Drosophila melanogaster GMF – Glia maturation factor [Q9VJL6]

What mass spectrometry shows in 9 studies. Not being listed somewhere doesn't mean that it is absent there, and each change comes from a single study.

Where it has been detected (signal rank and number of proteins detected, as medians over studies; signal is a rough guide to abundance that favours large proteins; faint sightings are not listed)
- S2 cells  no. 670 of 1400 (1 study)
- S2 cells (Drosophila melanogaster with Cricket paralysis virus)  no. 710 of 1400 (1 study)
- midgut  no. 1000 of 2400 (1 study)
- prepupa  no. 2000 of 6900 (1 study)
- head  no. 2600 of 5800 (2 studies, 1700 to 3600)
- S2R+ cells  no. 2300 of 4200 (1 study)
- larva  no. 2500 of 5100 (2 studies, 1500 to 3600)
- testis  no. 3200 of 5700 (1 study)

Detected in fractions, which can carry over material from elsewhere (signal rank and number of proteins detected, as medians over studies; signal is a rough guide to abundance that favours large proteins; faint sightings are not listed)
- L2-4 cells, cytoplasm  no. 500 of 3300 (1 study)

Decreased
- Drosophila S2R+ cells; Fl(2)d knockdown vs lacZ control knockdown: 1.6× (n=4)